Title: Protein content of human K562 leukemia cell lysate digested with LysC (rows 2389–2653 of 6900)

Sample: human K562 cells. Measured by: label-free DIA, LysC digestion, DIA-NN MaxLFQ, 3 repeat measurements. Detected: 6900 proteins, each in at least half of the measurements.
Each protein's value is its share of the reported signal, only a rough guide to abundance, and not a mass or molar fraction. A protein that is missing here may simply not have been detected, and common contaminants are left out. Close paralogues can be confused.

symbol	share (ppm)
QRSL1	38
TMEM30A	38
STRN	38
DSG2	38
CAPZA2	38
WDR46	38
NXF1	38
FTH1	38
NF2	38
PRC1	38
TIMM9	38
TBPL1	38
MBOAT7	38
DHFR	38
TMA16	38
CPSF4	38
SARS2	38
GOLGB1	38
GOLGA2	38
ICAM1	38
GUK1	38
NCAPG	38
ITGA5	38
CSRP1	38
MRPL51	38
BMP2K	38
STX7	38
ZMYM4	38
ACSS2	38
DPY19L1	38
N4BP1	37
POLR2A	37
MED1	37
CASP6	37
TOX4	37
PUDP	37
SEPTIN6	37
VAMP7	37
ATP6V1H	37
REL	37
WBP2	37
NELFE	37
MRPL40	37
XPOT	37
ALDH6A1	37
UBE2H	37
GSK3B	37
CCNB1	37
GABPA	37
ADO	37
MRPS34	37
DHCR7	37
ERI1	37
MECR	37
CPSF3	37
TM9SF3	37
TFB1M	37
NLE1	37
RPE	37
POLR1C	37
CD58	37
PPP4R1	37
TMEM214	37
STK24	37
ME2	37
MRPS18B	36
USP3	36
NSA2	36
SKIC8	36
DHX8	36
GALK1	36
CAST	36
M6PR	36
PDS5B	36
CEBPZ	36
PLA2G15	36
PRPSAP2	36
KMT2C	36
CCDC25	36
PPHLN1	36
PNISR	36
ANKMY2	36
POLDIP2	36
OGA	36
GADD45GIP1	36
SPAST	36
SLC25A10	36
EPS15L1	36
PYM1	36
SLBP	36
ATAD3B	36
GOLPH3	36
BCL7C	36
RBM42	36
MRPL20	36
NT5C3A	36
THUMPD3	36
ACTR1B	36
ZNF346	35
DCTN3	35
SCAF1	35
ARID1A	35
MIDEAS	35
NOL7	35
PTPN7	35
PTPN11	35
CCS	35
MTIF2	35
ZNF706	35
CDC27	35
CCDC12	35
PTRHD1	35
PRKAG1	35
MACROD1	35
FYTTD1	35
LDB1	35
MED20	35
BAZ1A	35
CA1	35
DLGAP5	35
POU2F1	35
BUB1B	35
SCYL2	35
DHPS	35
ANXA3	35
CD55	35
PLCB3	35
GNL1	35
LYRM4	35
AAGAB	35
KNSTRN	35
APOOL	35
ECHDC1	35
CHD1	35
TIMM22	35
KIF23	35
LSM1	35
DUSP3	35
SNRNP27	35
PPP2R5D	35
NAA25	35
KIF21A	35
STXBP3	35
PUM3	34
PDE12	34
FNTA	34
SKA1	34
ACAP2	34
SPTAN1	34
ALDH16A1	34
UBE2A	34
ITPK1	34
MVB12A	34
RIC8A	34
ASL	34
IFI35	34
ARIH1	34
IGBP1	34
CENPF	34
NAA20	34
CSTF2	34
KIF5A	34
AP2A2	34
NARS2	34
NDRG3	34
KYAT3	34
BABAM2	34
RSRC1	34
ACSF2	34
RFC1	34
MORC2	34
WDR44	34
EXOC8	34
ROCK1	34
SRGAP2	34
TANGO6	34
WTAP	34
WDR3	34
OSBPL9	34
CDC23	34
ATP6V1F	34
BRK1	34
ERLIN1	34
NEMF	34
ALDH1L2	33
GRWD1	33
UFL1	33
RACGAP1	33
PDCD11	33
NGDN	33
FDFT1	33
VAMP4	33
GATA1	33
EMG1	33
ARL6IP1	33
USP9X	33
TACO1	33
HIC2	33
SEC61A1	33
DDX10	33
IKBKB	33
SH3BGR	33
PIP4K2C	33
SCRIB	33
ATG5	33
C18orf32	33
THG1L	33
FAM120A	33
ARFGAP1	33
NIBAN2	33
PPM1A	33
SEC16A	33
ZNF598	33
DTD1	33
UBAP2	32
BCL2L13	32
AATF	32
YARS2	32
GINS2	32
DHX16	32
METTL3	32
MRPL27	32
ARRB1	32
GPD2	32
CHMP6	32
RPUSD3	32
TMBIM6	32
TOR1AIP1	32
MRPL22	32
LAMP1	32
CENPV	32
SDF4	32
NDUFB1	32
ATP5PF	32
AKR1C1	32
ARMC6	32
GTF3C5	32
TNPO2	32
GAK	32
DMAP1	32
CETN2	32
UBE4B	32
ZCCHC9	32
BUD13	32
ENDOD1	32
ACOX1	32
MTHFS	32
EXOC2	32
UBE3C	32
PLOD3	32
ELOVL5	32
RPUSD2	32
POLR2B	32
CWF19L1	32
ZMYM2	31
WDR33	31
DDX47	31
RNF113A	31
NNMT	31
RNASET2	31
WDR74	31
MAP7D3	31
TRIM56	31
RELA	31
ACTR10	31